TCEAL1, Transcription elongation factor A protein-like 1, Homo sapiens

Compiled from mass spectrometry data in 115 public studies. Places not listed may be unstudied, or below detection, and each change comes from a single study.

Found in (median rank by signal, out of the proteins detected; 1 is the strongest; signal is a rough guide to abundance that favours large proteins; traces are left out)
  OV81.2 cells	rank 1700 of 7200 (1 study)
  aortic endothelial cells	rank 2400 of 8600 (1 study)
  NCI-H2030 cells	rank 2400 of 7900 (1 study)
  T-ALL cells	rank 2300 of 7500 (1 study)
  brain endothelial cells	rank 2500 of 8500 (1 study)
  lung endothelial cells	rank 2800 of 8500 (1 study)
  mammary xenograft tumor (Homo sapiens with Mus musculus)	rank 2800 of 8100 (1 study)
  kidney endothelial cells	rank 3000 of 8500 (1 study)
  OV231 cells	rank 2800 of 7200 (1 study)
  OVCAR-3 cells	rank 2900 of 7300 (1 study)
  EA.hy926 cells	rank 3500 of 7900 (2 studies, 3000 to 4000)
  NCI-H1975 cells	rank 3500 of 7900 (1 study)
  Panc-1 cells	rank 3800 of 7800 (3 studies, 1000 to 5000)
  liver endothelial cells	rank 4000 of 8400 (1 study)
  SH-SY5Y cells	rank 4200 of 9400 (2 studies, 3400 to 4900)
  cardiac endothelial cells	rank 4000 of 8400 (1 study)
  HFFF-TERT fibroblasts	rank 3700 of 7000 (1 study)
  SK-MEL-2 cells	rank 3900 of 8000 (1 study)
  SW620 cells	rank 3700 of 7200 (1 study)
  HAP1 cells	rank 4500 of 9000 (2 studies, 3200 to 5700)
  EBC-1 cells	rank 4000 of 7100 (1 study)
  renal proximal tubular epithelial cells	rank 4100 of 7500 (1 study)
  renal proximal tubular epithelial cells (Homo sapiens with BK polyomavirus)	rank 4200 of 7500 (1 study)
  SK-MEL-147 cells	rank 4400 of 8000 (1 study)
  prostate cancer cells	rank 4800 of 9600 (1 study)
  HFFF-TERT fibroblasts (Homo sapiens with Vaccinia virus)	rank 4200 of 7200 (1 study)
  A549 cells (Homo sapiens with Simian adenovirus Y25 with Severe acute respiratory syndrome coronavirus 2)	rank 4000 of 6400 (1 study)
  blood outgrowth endothelial cells	rank 4500 of 8300 (1 study)
  OVCAR-8 cells	rank 4100 of 6600 (1 study)
  A549 cells	rank 4500 of 7700 (6 studies, 2000 to 6400)
  glioblastoma cells	rank 4300 of 7200 (1 study)
  iPSC-derived astrocytes (Homo sapiens with JC polyomavirus)	rank 4500 of 7600 (1 study)
  cortical organoids	rank 4000 of 6100 (1 study)
  prostate cancer organoids	rank 4400 of 7100 (1 study)
  RKO cells	rank 4300 of 7000 (1 study)
  A549 cells (Homo sapiens with Human adenovirus C serotype 5)	rank 3900 of 5600 (1 study)
  BT-549 cells	rank 4400 of 7200 (2 studies, 3800 to 5000)
  NCI-H660 cells	rank 5100 of 9500 (1 study)
  A549-ACE2 cells (Homo sapiens with Severe acute respiratory syndrome-related coronavirus)	rank 3900 of 5700 (1 study)
  leukemic stem/progenitor cells	rank 4600 of 7800 (1 study)
  NCI-H929 cells	rank 4900 of 8500 (1 study)
  Jurkat cells	rank 4500 of 7100 (2 studies)
  GSC456 glioblastoma stem cells	rank 4400 of 7000 (1 study)
  MDA-MB-231 cells	rank 4500 of 7000 (3 studies, 3500 to 6000)
  HEK293 cells	rank 4600 of 7300 (13 studies, middle half 3900 to 5000)
  mobilized peripheral blood CD34+ cells	rank 4900 of 8300 (1 study)
  BLM cells	rank 4800 of 7700 (1 study)
  MCF7 cells	rank 4900 of 8000 (7 studies, 2400 to 5100)
  urothelial cells	rank 4700 of 7500 (1 study)
  urothelial cells (Homo sapiens with BK polyomavirus)	rank 4800 of 7500 (1 study)
  mesangial cells	rank 4600 of 6800 (1 study)
  NALM-6 cells	rank 5000 of 8100 (1 study)
  prefrontal cortex	rank 5200 of 8500 (1 study)
  JJN-3 cells	rank 5200 of 8400 (1 study)
  HEK293 Flp-In cells	rank 5200 of 8400 (1 study)
  microglia	rank 4900 of 7200 (1 study)
  LPS141 cells	rank 5200 of 8200 (1 study)
  MDA-MB-468 cells	rank 6000 of 11000 (1 study)
  HepG2 cells	rank 5300 of 8200 (3 studies, 5000 to 5700)
  PC-3 cells	rank 5600 of 9000 (1 study)
  A2780 cells	rank 5100 of 7300 (1 study)
  HEK293T cells	rank 5000 of 7200 (5 studies, 1200 to 6000)
  LM2 cells	rank 5100 of 7400 (1 study)
  22Rv1 cells	rank 5100 of 7300 (1 study)
  ARPE-19 cells	rank 5400 of 8300 (1 study)
  Flp-In 293 cells	rank 5300 of 7700 (1 study)
  KBM-7 cells	rank 5200 of 7500 (1 study)
  MD55A3 cells	rank 5300 of 7700 (1 study)
  T-REx-293 cells	rank 5900 of 8900 (1 study)
  iPSC-derived neural cells	rank 5700 of 8300 (1 study)
  OPM-2 cells	rank 5700 of 8100 (1 study)
  ovarian tumor	rank 6200 of 8900 (1 study)
  Huh7 cells	rank 6800 of 10000 (2 studies, 6100 to 7600)
  Merkel cell carcinoma xenograft tumor (Homo sapiens with Mus musculus)	rank 7000 of 11000 (1 study)
  1321N1 cells	rank 7100 of 11000 (1 study)
  HCT116 cells	rank 7300 of 11000 (1 study)
  LS180 cells	rank 7600 of 11000 (1 study)

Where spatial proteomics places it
  nucleus	NCI-H1568 cells, NCI-H1975 cells, NCI-H2009 cells, NCI-H727 cells
  cytosol (UniProt gives nucleus)	U2OS cells, HEK293 cells
  cytosol, including cytoskeleton (UniProt gives nucleus)	HCC827 cells

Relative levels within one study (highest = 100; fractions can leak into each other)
  LCC2 cells 100, MCF7 cells 95, BT-549 cells 69, HCC1187 cells 66, down to HCC1569 cells 37
  MCF7 cells 100, MDA-MB-157 cells 76, HCC1419 cells 63, HCC1143 cells 55, down to T47D cells 39
  NALM-16 cells 100, TMD5 cells 96, Kasumi-10 cells 95, COG-LL-394h cells 90, down to 697 cells 14
  NCI-H2030 cells 100, NCI-H1975 cells 48, SK-MEL-2 cells 39, MCF7 cells 31, down to A431 cells 14
  MIA PaCa-2 cells 100, PANC-1 cells 33, SW1990 cells 26, AsPC-1 cells 22

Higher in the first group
  gemcitabine (20 nM, 24 h) vs untreated — human A375 melanoma cells — 2.5x (n=3)
  NS1 G184R vs NS1 G184 virus (dsRNA-binding mutant, F103/M106 background) — human A549 cells — 1.8x (n=6)
  cortical organoids (IDMA medium) vs undifferentiated iPSCs — 10-week cortical organoids differentiated from human induced pluripotent stem cells vs human induced pluripotent stem cells (UCLiOO017-A-1 line) — quantified only in IDMA organoid (n=3)
  AOX expression in COX6B1 knockout vs COX6B1 knockout — human HEK293 cells — 1.6x (n=3)
  DMAG-17 (3 days) vs untreated — proliferative early-passage human IMR90 lung fibroblasts — 1.5x (n=3)
  day 1 vs day 0 of neuronal differentiation — H9 human embryonic stem cells differentiating into induced neurons by NGN2 induction — 1.4x (n=2)
  day 2 vs day 0 of neuronal differentiation — H9 human embryonic stem cells differentiating into induced neurons by NGN2 induction — 1.8x (n=2)
  day 4 vs day 0 of neuronal differentiation — H9 human embryonic stem cells differentiating into induced neurons by NGN2 induction — 3.3x (n=2)
  day 6 vs day 0 of neuronal differentiation — H9 human embryonic stem cells differentiating into induced neurons by NGN2 induction — 3.7x (n=2); this study has 3 more such comparisons
  day 17 of differentiation vs day 0 — human induced pluripotent stem cells differentiated into keratinocytes in culture — 1.8x (n=5)
  differentiation day 3 (72 h) vs proliferating myoblasts (day -1) — immortalized human KM155C25 skeletal muscle satellite cells — 1.6x (n=3)
  differentiation day 4 (96 h) vs proliferating myoblasts (day -1) — immortalized human KM155C25 skeletal muscle satellite cells — 1.3x (n=3)
  co-culture with neural progenitor cells vs spheroids alone — human MCF-7 breast cancer cells FACS-sorted from 3D spheroids — 3.1x (n=4)
  long-term estrogen-deprived (LTED) vs parental, both serum-starved and unstimulated — human MCF7 breast cancer cells — 1.8x (n=3)
  long-term estrogen-deprived (LTED) cells in their own estrogen-free medium vs parental cells in normal medium — human MCF7 breast cancer cells — 2.4x (n=3)
  tamoxifen-resistant (TAMR) cells with 4-hydroxytamoxifen vs parental cells in normal medium — human MCF7 breast cancer cells — 1.8x (n=3)
  long-term estrogen deprivation vs parental regular medium — human MCF7 breast cancer cells — 2.4x (n=3)
  temozolomide for 6 days vs untreated — human U251 glioblastoma cells under continuous temozolomide treatment — 1.5x (n=5)

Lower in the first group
  STBD1 siRNA knockdown vs control siRNA — human clear cell renal cell carcinoma (ccRCC) cell line cells — 2.6x (n=3)
  MG132 vs DMSO in cysteine-free medium — human HEK293T cells — 1.5x (n=4)
  diclofenac vs DMSO vehicle — human HepG2 hepatoma cells — 1.5x (n=3)
  FAM134A/C double knockout vs wild type — day-12 induced neurons derived from human H9 embryonic stem cells — 1.5x (n=3)
  FAM134A/B/C triple knockout vs wild type — day-12 induced neurons derived from human H9 embryonic stem cells — 1.5x (n=3)
  FAM134A/B/C and TEX264 quadruple knockout vs wild type — day-12 induced neurons derived from human H9 embryonic stem cells — 1.7x (n=3)
  FAM134A/B/C, TEX264 and CCPG1 quintuple knockout vs wild type — day-12 induced neurons derived from human H9 embryonic stem cells — 2x (n=3)
  ATG12 knockout vs wild type — day-12 induced neurons derived from human H9 embryonic stem cells — 2.1x (n=3)
  iPSC 201B7 vs parental dermal fibroblasts — human induced pluripotent stem cells 201B7 vs human dermal fibroblasts HDF1388 in culture — 1.8x (n=3)
  compound T (48 h) vs DMSO — human LNCaP cells — 1.6x (n=3)
  palbociclib (7 days) vs DMSO, serum-free medium for the last 24 h — human MDA-MB-231 breast cancer cells — 1.4x (n=3)
  compound T (48 h) vs DMSO — human PC3 cells — 2.2x (n=3)
  acidic pH 6.4 vs pH 7.4, both in hypoxia — human SW1222 colorectal cancer cells — 2.2x (n=3)
  MVA infection (12 h) vs mock-infected (12 h) — PMA-differentiated human THP-1 macrophages — 1.4x (n=2)
  MVA infection with cytosine arabinoside (12 h) vs mock-infected (12 h) — PMA-differentiated human THP-1 macrophages — 1.4x (n=2)

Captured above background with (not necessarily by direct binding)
  GFP-USP11(C318S) pull-down vs GFP alone — anti-GFP pull-downs from human 293 cells — quantified only in USP11 C318S (n=3)
  FLAG-PLIN5 pull-down vs FLAG-β-Gal pull-down — anti-FLAG pull-downs from human AC16 cardiomyocytes — quantified only in PLIN5 wt IP (n=3)
  FLAG-PLIN5(Δ461-463) pull-down vs FLAG-β-Gal pull-down — anti-FLAG pull-downs from human AC16 cardiomyocytes — quantified only in PLIN5 Δ461-463 IP (n=3)
  3xFLAG-SidL-H571A pull-down vs 3xFLAG-GFP pull-down — anti-FLAG pull-downs from human HEK293T cells transfected with 3xFLAG-tagged constructs — quantified only in SidL-H571A bait (n=3)

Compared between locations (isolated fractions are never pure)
  nucleus vs cytosol, resting cells — Homo sapiens CD4+ T cells — 2.3x lower (n=3)
  membrane/organelle fraction vs cytosol, resting cells — Homo sapiens CD4+ T cells — 1.7x lower (n=3)
  HepG2 cells vs PH5CH hepatocytes — Homo sapiens — 1.7x lower (n=3)

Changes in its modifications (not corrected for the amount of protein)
  K94 acetylation (Q15170): MS-275 (3 µM, 24 h) vs untreated — human HAP1 cells — 1.4x lower (n=3)
  K94 acetylation (Q15170): HDAC3 knockout with catalytically inactive HDAC3 vs wild type — human HAP1 cells — 1.5x lower (n=3)
  S28 phosphorylation (Q15170): CT45 siRNA vs control siRNA, untreated — human 59M ovarian cancer cells — 2.5x lower (n=4)
  S28 phosphorylation (Q15170): vvDD-IL2 vaccinia virus infection vs mock — human PANC-1 pancreatic carcinoma cells — 1.3x lower (n=4)
  S28 phosphorylation (Q15170): 4 days vs 0 min of differentiation — human pluripotent stem cells differentiating into cerebral organoids — 1.6x higher (n=4)
  S28 phosphorylation (Q15170): 8 days vs 0 min of differentiation — human pluripotent stem cells differentiating into cerebral organoids — 2.2x higher (n=4)